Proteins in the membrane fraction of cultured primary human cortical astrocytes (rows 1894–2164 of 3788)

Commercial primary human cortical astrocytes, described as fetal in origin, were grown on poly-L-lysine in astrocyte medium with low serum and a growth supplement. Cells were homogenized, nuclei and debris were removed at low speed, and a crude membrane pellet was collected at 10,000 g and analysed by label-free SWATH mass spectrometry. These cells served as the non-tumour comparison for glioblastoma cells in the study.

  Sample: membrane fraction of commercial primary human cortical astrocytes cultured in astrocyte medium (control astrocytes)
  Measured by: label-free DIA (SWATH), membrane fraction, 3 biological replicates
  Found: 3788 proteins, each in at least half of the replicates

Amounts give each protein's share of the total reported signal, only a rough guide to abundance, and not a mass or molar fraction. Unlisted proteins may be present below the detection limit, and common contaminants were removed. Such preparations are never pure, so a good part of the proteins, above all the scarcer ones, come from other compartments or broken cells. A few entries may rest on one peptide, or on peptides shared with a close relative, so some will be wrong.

Gene	Description	Share (ppm)	Annotated in
MRRF	Ribosome-recycling factor, mitochondrial	72	mitochondrion
TIA1	Cytotoxic granule associated RNA binding protein TIA1	72	nucleus and cytoplasm
VTI1B	Vesicle transport through interaction with t-SNAREs homolog 1B	72	early endosome membrane and late endosome membrane
HPRT1	Hypoxanthine-guanine phosphoribosyltransferase	72	cytoplasm
UTRN	Utrophin	72	postsynaptic cell membrane and cytoplasm
VAMP5	Vesicle-associated membrane protein 5	72	cell membrane and endomembrane system
KPNA3	Importin subunit alpha-4	72	cytoplasm and nucleus
UACA	Uveal autoantigen with coiled-coil domains and ankyrin repeats	72	nucleus and cytoplasm
RHOT1	Mitochondrial Rho GTPase 1	72	mitochondrion
GNPNAT1	Glucosamine 6-phosphate N-acetyltransferase	72	Golgi and endosome membrane
KIRREL1	Kin of IRRE-like protein 1	72	cell membrane
NEDD4	E3 ubiquitin-protein ligase NEDD4	72	cytoplasm and nucleus
SAE1	SUMO-activating enzyme subunit 1	71	nucleus
DKC1	H/ACA ribonucleoprotein complex subunit DKC1	71	nucleus and nucleolus
ATP11C	Phospholipid-transporting ATPase IG	71	cell membrane and endoplasmic reticulum
PUM1	Pumilio homolog 1	71	cytoplasm and p-body
HYCC1	Hyccin	71	cytoplasm and cytosol
PPP2R2A	Serine/threonine-protein phosphatase 2A 55 kDa regulatory subunit B alpha isoform	71	
NOP56	Nucleolar protein 56	71	nucleus and nucleolus
OPA3	Optic atrophy 3 protein	71	mitochondrion
NUP98	Nuclear pore complex protein Nup98-Nup96	71	nucleus and nuclear pore complex
EPDR1	Mammalian ependymin-related protein 1	71	lysosome and secreted
MRPL14	Large ribosomal subunit protein uL14m	71	mitochondrion
SAP18	Histone deacetylase complex subunit SAP18	70	nucleus and cytoplasm
CYP20A1	Cytochrome P450 20A1	70	membrane
EPS8	Epidermal growth factor receptor kinase substrate 8	70	cytoplasm and cell cortex
GOLGB1	Golgin subfamily B member 1	70	Golgi
EIF2B1	Translation initiation factor eIF2B subunit alpha	70	cytoplasm and cytosol
SFXN4	Sideroflexin-4	70	mitochondrion
HMGCS1	Hydroxymethylglutaryl-CoA synthase, cytoplasmic	70	cytoplasm
C4A	Complement C4-A	70	secreted and synapse
EARS2	Nondiscriminating glutamyl-tRNA synthetase EARS2, mitochondrial	70	mitochondrion
SNX1	Sorting nexin-1	70	endosome membrane and Golgi
CHMP3	Charged multivesicular body protein 3	70	cytoplasm and cytosol
LRRC17	Leucine-rich repeat-containing protein 17	70	secreted and extracellular space
COL6A3	Collagen alpha-3(VI) chain	70	secreted and extracellular space
UGGT2	UDP-glucose:glycoprotein glucosyltransferase 2	69	endoplasmic reticulum
IST1	IST1 homolog	69	cytoplasmic vesicle and cytoplasm
KIF23	Kinesin-like protein KIF23	69	nucleus and cytoplasm
EMC6	ER membrane protein complex subunit 6	69	endoplasmic reticulum
RANGAP1	Ran GTPase-activating protein 1	69	cytoplasm and nucleus
USP9X	Ubiquitin carboxyl-terminal hydrolase 9X	69	cytoplasm and cytosol
COL7A1	Collagen alpha-1(VII) chain	69	secreted and extracellular space
HNRNPF	Heterogeneous nuclear ribonucleoprotein F	69	nucleus and nucleoplasm
SDF2L1	Stromal cell-derived factor 2-like protein 1	69	endoplasmic reticulum
OSBP	Oxysterol-binding protein 1	69	cytoplasm and cytosol
ABCF1	ATP-binding cassette sub-family F member 1	69	cytoplasm and nucleus
ARMCX2	Armadillo repeat-containing X-linked protein 2	69	mitochondrion
CSNK1G3	Casein kinase I isoform gamma-3	69	cytoplasm
STK10	Serine/threonine-protein kinase 10	69	cell membrane
UBTF	Nucleolar transcription factor 1	69	nucleus and nucleolus
ISYNA1	Inositol-3-phosphate synthase 1	68	cytoplasm
CPSF6	Cleavage and polyadenylation specificity factor subunit 6	68	nucleus and nucleoplasm
STIM1	Stromal interaction molecule 1	68	cell membrane and endoplasmic reticulum
MRPL54	Large ribosomal subunit protein mL54	68	mitochondrion
SEL1L	Protein sel-1 homolog 1	68	endoplasmic reticulum
SLC25A12	Electrogenic aspartate/glutamate antiporter SLC25A12, mitochondrial	68	mitochondrion
ATP5MJ	ATP synthase F(0) complex subunit j, mitochondrial	68	mitochondrion
QRSL1	Glutamyl-tRNA(Gln) amidotransferase subunit A, mitochondrial	68	mitochondrion
H2AC21	Histone H2A type 2-B	68	nucleus and chromosome
NAA10	N-alpha-acetyltransferase 10	68	cytoplasm and nucleus
ZDHHC17	Palmitoyltransferase ZDHHC17	68	Golgi and cytoplasmic vesicle membrane
ARL6IP1	ADP-ribosylation factor-like protein 6-interacting protein 1	68	endomembrane system and endoplasmic reticulum
ABCD1	ATP-binding cassette sub-family D member 1	68	peroxisome and mitochondrion
EMC2	ER membrane protein complex subunit 2	68	endoplasmic reticulum
SNRPA1	U2 small nuclear ribonucleoprotein A'	68	nucleus
ZDHHC20	Palmitoyltransferase ZDHHC20	68	Golgi and cell membrane
GOLGA7	Golgin subfamily A member 7	68	Golgi
TMEM106B	Transmembrane protein 106B	68	late endosome membrane and lysosome
ATXN2L	Ataxin-2-like protein	68	membrane and cytoplasm
ACTL6A	Actin-like protein 6A	67	nucleus
OTUD6B	Deubiquitinase OTUD6B	67	
NUP205	Nuclear pore complex protein Nup205	67	nucleus and nuclear pore complex
CCN2	CCN family member 2	67	secreted and extracellular space
ARMC10	Armadillo repeat-containing protein 10	67	endoplasmic reticulum and mitochondrion
PDAP1	28 kDa heat- and acid-stable phosphoprotein	67	
PRKAG1	5'-AMP-activated protein kinase subunit gamma-1	67	
PDCL3	Phosducin-like protein 3	67	cytoplasm and perinuclear region
CTDSP1	Carboxy-terminal domain RNA polymerase II polypeptide A small phosphatase 1	67	nucleus
MBLAC2	Acyl-coenzyme A thioesterase MBLAC2	67	endoplasmic reticulum and cell membrane
QSOX1	Sulfhydryl oxidase 1	67	Golgi and secreted
SLC39A14	Metal cation symporter ZIP14	66	cell membrane and apical cell membrane
MCM5	DNA replication licensing factor MCM5	66	nucleus and chromosome
WFS1	Wolframin	66	endoplasmic reticulum and cytoplasmic vesicle
UNC45A	Protein unc-45 homolog A	66	cytoplasm and perinuclear region
MPG	DNA-3-methyladenine glycosylase	66	cytoplasm and mitochondrion
RBM8A	RNA-binding protein 8A	66	nucleus and cytoplasm
PIN1	Peptidyl-prolyl cis-trans isomerase NIMA-interacting 1	66	nucleus and cytoplasm
LDAH	Lipid droplet-associated hydrolase	66	lipid droplet and endoplasmic reticulum
UBXN4	UBX domain-containing protein 4	66	endoplasmic reticulum and nucleus
STAT1	Signal transducer and activator of transcription 1-alpha/beta	66	cytoplasm and nucleus
RAB8B	Ras-related protein Rab-8B	66	cell membrane and cytoplasmic vesicle
SF3B2	Splicing factor 3B subunit 2	66	nucleus
MFSD10	Major facilitator superfamily domain-containing protein 10	66	nucleus and cell membrane
GPR89A/GPR89B	Golgi pH regulator A	66	Golgi
LSM12	Protein LSM12	66	cytoplasm
SNX4	Sorting nexin-4	66	early endosome membrane
ITGB3	Integrin beta-3	66	cell membrane and cell projection
MRPL46	Large ribosomal subunit protein mL46	65	mitochondrion
EFTUD2	116 kDa U5 small nuclear ribonucleoprotein component	65	nucleus
ARFGAP3	ADP-ribosylation factor GTPase-activating protein 3	65	cytoplasm and Golgi
TMEM181	Transmembrane protein 181	65	membrane
GTPBP4	GTP-binding protein 4	65	nucleus and nucleolus
NEK7	Serine/threonine-protein kinase Nek7	65	nucleus and cytoplasm
TOR4A	Torsin-4A	65	membrane
KPNA4	Importin subunit alpha-3	65	cytoplasm and nucleus
DDR2	Discoidin domain-containing receptor 2	65	cell membrane
APOE	Apolipoprotein E	65	secreted and extracellular space
NUP58	Nucleoporin p58/p45	65	nucleus and nuclear pore complex
DSG2	Desmoglein-2	65	cell membrane and cell junction
RBBP4	Histone-binding protein RBBP4	65	nucleus and chromosome
TMEM87A	Transmembrane protein 87A	65	cell membrane and Golgi
MRPL40	Large ribosomal subunit protein mL40	65	mitochondrion
BNIP1	Vesicle transport protein SEC20	65	endoplasmic reticulum and mitochondrion
ATXN2	Ataxin-2	65	cytoplasm
OXSR1	Serine/threonine-protein kinase OSR1	65	cytoplasm
DFFA	DNA fragmentation factor subunit alpha	65	cytoplasm
FUT8	Alpha-(1,6)-fucosyltransferase	65	Golgi
LYPLA2	Acyl-protein thioesterase 2	65	cytoplasm
NUMA1	Nuclear mitotic apparatus protein 1	65	nucleus and nucleoplasm
MGAT2	Alpha-1,6-mannosyl-glycoprotein 2-beta-N-acetylglucosaminyltransferase	65	Golgi
PSMD6	26S proteasome non-ATPase regulatory subunit 6	65	
NAMPT	Nicotinamide phosphoribosyltransferase	65	nucleus and cytoplasm
PALS2	Protein PALS2	65	membrane
SMDT1	Essential MCU regulator, mitochondrial	64	mitochondrion
VAMP7	Vesicle-associated membrane protein 7	64	cytoplasmic vesicle and secretory vesicle membrane
KYAT3	Kynurenine--oxoglutarate transaminase 3	64	
FUCA1	Tissue alpha-L-fucosidase	64	lysosome
NUP85	Nuclear pore complex protein Nup85	64	nucleus and nuclear pore complex
MCU	Calcium uniporter protein, mitochondrial	64	mitochondrion
ITGA7	Integrin alpha-7	64	membrane
SEC23IP	SEC23-interacting protein	64	cytoplasmic vesicle and copii-coated vesicle membrane
CUL1	Cullin-1	64	
NECAP2	Adaptin ear-binding coat-associated protein 2	64	cytoplasmic vesicle and clathrin-coated vesicle membrane
RAB27B	Ras-related protein Rab-27B	64	membrane and late endosome
ODR4	Protein odr-4 homolog	64	membrane
SELENON	Selenoprotein N	64	endoplasmic reticulum
CISD1	CDGSH iron-sulfur domain-containing protein 1	64	mitochondrion
SCARB1	Scavenger receptor class B member 1	64	cell membrane and membrane
MRPS21	Small ribosomal subunit protein bS21m	63	mitochondrion
PRPF31	U4/U6 small nuclear ribonucleoprotein Prp31	63	nucleus and cajal body
PRPF8	Pre-mRNA-processing-splicing factor 8	63	nucleus
GOLPH3	Golgi phosphoprotein 3	63	Golgi and mitochondrion
GNG12	Guanine nucleotide-binding protein G(I)/G(S)/G(O) subunit gamma-12	63	cell membrane
SNCA	Alpha-synuclein	63	cytoplasm and membrane
H2AC11/H2AC7/H2AC12/…	Histone H2A type 1	63	nucleus and chromosome
SF3A1	Splicing factor 3A subunit 1	63	nucleus
RIDA	2-iminobutanoate/2-iminopropanoate deaminase	63	cytoplasm and nucleus
S100A16	Protein S100-A16	63	nucleus and nucleolus
VPS35L	VPS35 endosomal protein-sorting factor-like	63	membrane and endosome
LGALS8	Galectin-8	63	cytoplasmic vesicle and cytoplasm
SEC14L2	SEC14-like protein 2	63	cytoplasm and nucleus
PBXIP1	Pre-B-cell leukemia transcription factor-interacting protein 1	63	cytoplasm and cytoskeleton
BDH1	D-beta-hydroxybutyrate dehydrogenase, mitochondrial	63	mitochondrion
POGLUT1	Protein O-glucosyltransferase 1	63	endoplasmic reticulum
GPX7	Glutathione peroxidase 7	63	secreted
YIPF3	Protein YIPF3	63	cell membrane and cytoplasm
PTPRF	Receptor-type tyrosine-protein phosphatase F	63	membrane
TUBG1	Tubulin gamma-1 chain	62	cytoplasm and cytoskeleton
GRWD1	Glutamate-rich WD repeat-containing protein 1	62	nucleus and nucleolus
GNPDA1	Glucosamine-6-phosphate deaminase 1	62	cytoplasm
DNM1L	Dynamin-1-like protein	62	cytoplasm and cytosol
ABCC4	ATP-binding cassette sub-family C member 4	62	basolateral cell membrane and apical cell membrane
NAT10	RNA cytidine acetyltransferase	62	nucleus and nucleolus
ADSS2	Adenylosuccinate synthetase isozyme 2	62	cytoplasm and mitochondrion
HSD17B11	Estradiol 17-beta-dehydrogenase 11	62	endoplasmic reticulum and lipid droplet
DYNLT1	Dynein light chain Tctex-type 1	62	Golgi and cytoplasm
FARP1	FERM, ARHGEF and pleckstrin domain-containing protein 1	62	cell membrane and synapse
PGM1	Phosphoglucomutase-1	62	cytoplasm
BCS1L	Mitochondrial chaperone BCS1	62	mitochondrion
SCAMP4	Secretory carrier-associated membrane protein 4	62	membrane
MRPL49	Large ribosomal subunit protein mL49	62	mitochondrion
SF3B1	Splicing factor 3B subunit 1	62	nucleus
RUSF1	RUS family member 1	62	membrane
IGF1R	Insulin-like growth factor 1 receptor	62	cell membrane
SLC12A9	Solute carrier family 12 member 9	61	cell membrane and lysosome
RTCA	RNA 3'-terminal phosphate cyclase	61	nucleus and nucleoplasm
SHOC2	Leucine-rich repeat protein SHOC-2	61	cytoplasm and nucleus
KRTCAP2	Dolichyl-diphosphooligosaccharide--protein glycosyltransferase subunit KCP2	61	endoplasmic reticulum
NF2	Merlin	61	cell projection and filopodium membrane
PFDN2	Prefoldin subunit 2	61	nucleus and cytoplasm
AP3D1	AP-3 complex subunit delta-1	61	cytoplasm and Golgi
EMC10	ER membrane protein complex subunit 10	61	endoplasmic reticulum and secreted
MARCHF5	E3 ubiquitin-protein ligase MARCHF5	61	mitochondrion and endoplasmic reticulum
ADAM10	Disintegrin and metalloproteinase domain-containing protein 10	61	cell membrane and Golgi
PELO	Protein pelota homolog	61	cytoplasm
CLPTM1L	Lipid scramblase CLPTM1L	61	endoplasmic reticulum
NUDT5	ADP-sugar pyrophosphatase	61	nucleus
AFAP1	Actin filament-associated protein 1	61	cytoplasm and cytoskeleton
CHMP6	Charged multivesicular body protein 6	61	endomembrane system and endosome membrane
PGM3	Phosphoacetylglucosamine mutase	61	
KIF2A	Kinesin-like protein KIF2A	61	cytoplasm and cytoskeleton
PFKL	ATP-dependent 6-phosphofructokinase, liver type	61	cytoplasm
MFSD1	Lysosomal dipeptide transporter MFSD1	61	lysosome
FBN1	Fibrillin-1	60	secreted and extracellular space
SF3A3	Splicing factor 3A subunit 3	60	nucleus
PPP1CC	Serine/threonine-protein phosphatase PP1-gamma catalytic subunit	60	cytoplasm and nucleus
RAB5B	Ras-related protein Rab-5B	60	cell membrane and early endosome membrane
TWF1	Twinfilin-1	60	cytoplasm and cytoskeleton
NDRG3	Protein NDRG3	60	
QPCTL	Glutaminyl-peptide cyclotransferase-like protein	60	Golgi
TTLL12	Tubulin--tyrosine ligase-like protein 12	60	cytoplasm and midbody
TXNDC15	Thioredoxin domain-containing protein 15	60	cell projection and cilium membrane
OSBPL3	Oxysterol-binding protein-related protein 3	60	endoplasmic reticulum and cytoplasm
COL4A1	Collagen alpha-1(IV) chain	60	secreted and extracellular space
SQSTM1	Sequestosome-1	60	cytoplasmic vesicle and autophagosome
KIDINS220	Kinase D-interacting substrate of 220 kDa	60	membrane and late endosome
LSM6	U6 snRNA-associated Sm-like protein LSm6	60	cytoplasm and nucleus
ITCH	E3 ubiquitin-protein ligase Itchy homolog	60	cell membrane and cytoplasm
CTSL	Procathepsin L	60	lysosome and apical cell membrane
TRIP12	E3 ubiquitin-protein ligase TRIP12	60	nucleus and nucleoplasm
RBM39	RNA-binding protein 39	60	nucleus
PRRC1	Protein PRRC1	60	Golgi and cytoplasm
DYNLL1	Dynein light chain 1, cytoplasmic	59	cytoplasm and cytoskeleton
MFN2	Mitofusin-2	59	mitochondrion
LRRC40	Leucine-rich repeat-containing protein 40	59	
PXN	Paxillin	59	cytoplasm and cytoskeleton
AFDN	Afadin	59	cell junction and adherens junction
YIF1B	Protein YIF1B	59	endoplasmic reticulum and Golgi
ATP6V1C1	V-type proton ATPase subunit C 1	59	cytoplasmic vesicle and secretory vesicle
RBM22	Pre-mRNA-splicing factor RBM22	59	nucleus and cytoplasm
ZC3H7B	Zinc finger CCCH domain-containing protein 7B	59	nucleus
FTSJ3	pre-rRNA 2'-O-ribose RNA methyltransferase FTSJ3	59	nucleus and nucleolus
DIAPH1	Protein diaphanous homolog 1	59	cell membrane and cell projection
LARS2	Leucine--tRNA ligase, mitochondrial	59	mitochondrion
PCYOX1L	Prenylcysteine oxidase 1-like	59	secreted
SUPV3L1	ATP-dependent RNA helicase SUPV3L1, mitochondrial	59	nucleus and mitochondrion
NFS1	Cysteine desulfurase	59	mitochondrion and cytoplasm
SMC3	Structural maintenance of chromosomes protein 3	59	nucleus and chromosome
SNRNP200	U5 small nuclear ribonucleoprotein 200 kDa helicase	59	nucleus
ALG1	Chitobiosyldiphosphodolichol beta-mannosyltransferase	59	endoplasmic reticulum
B2M	Beta-2-microglobulin	59	secreted and cell surface
BRIX1	Ribosome biogenesis protein BRX1 homolog	59	nucleus and nucleolus
LRRC1	Leucine-rich repeat-containing protein 1	59	cytoplasm and membrane
MMS19	MMS19 nucleotide excision repair protein homolog	59	nucleus and cytoplasm
RRM2	Ribonucleoside-diphosphate reductase subunit M2	59	cytoplasm and nucleus
LPAR1	Lysophosphatidic acid receptor 1	59	cell surface and cell membrane
PHF6	PHD finger protein 6	58	nucleus and nucleolus
TSNAX	Translin-associated protein X	58	cytoplasm and perinuclear region
KRT19	Keratin, type I cytoskeletal 19	58	
EIF4G3	Eukaryotic translation initiation factor 4 gamma 3	58	
TAP1	Antigen peptide transporter 1	58	endoplasmic reticulum
UBXN6	UBX domain-containing protein 6	58	cytoplasm and cytosol
GOLGA4	Golgin subfamily A member 4	58	cytoplasm and Golgi
PRKCD	Protein kinase C delta type	58	cytoplasm and perinuclear region
TMEM70	Transmembrane protein 70, mitochondrial	58	mitochondrion
UBTD2	Ubiquitin domain-containing protein 2	58	cytoplasm
DIS3	Exosome complex exonuclease RRP44	58	cytoplasm and nucleus
EXTL2	Exostosin-like 2	58	endoplasmic reticulum and secreted
CXADR	Coxsackievirus and adenovirus receptor	58	cell membrane and basolateral cell membrane
TAP2	Antigen peptide transporter 2	58	endoplasmic reticulum
DPP9	Dipeptidyl peptidase 9	58	cytoplasm and cytosol
EIF3J	Eukaryotic translation initiation factor 3 subunit J	58	cytoplasm
TAX1BP3	Tax1-binding protein 3	58	cytoplasm and nucleus
HPCAL1	Hippocalcin-like protein 1	58	membrane
CCN1	CCN family member 1	58	secreted
FAHD2A	Oxaloacetate tautomerase FAHD2A, mitochondrial	58	mitochondrion
GIPC1	PDZ domain-containing protein GIPC1	57	cytoplasm and membrane
GALK1	Galactokinase	57	
CZIB	CXXC motif containing zinc binding protein	57	
CRK	Adapter molecule crk	57	cytoplasm and cell membrane
NUDT16L1	Tudor-interacting repair regulator protein	57	nucleus
HSPA14	Heat shock 70 kDa protein 14	57	cytoplasm and cytosol
NRP1	Neuropilin-1	57	secreted and mitochondrion
CD55	Complement decay-accelerating factor	57	cell membrane and secreted
NAA50	N-alpha-acetyltransferase 50	57	cytoplasm and nucleus
PRMT5	Protein arginine N-methyltransferase 5	57	cytoplasm and nucleus
FKBP5	Peptidyl-prolyl cis-trans isomerase FKBP5	57	cytoplasm and nucleus
MPZL1	Myelin protein zero-like protein 1	57	membrane
MT-ND5	NADH-ubiquinone oxidoreductase chain 5	57	mitochondrion
GSTM1	Glutathione S-transferase Mu 1	56	cytoplasm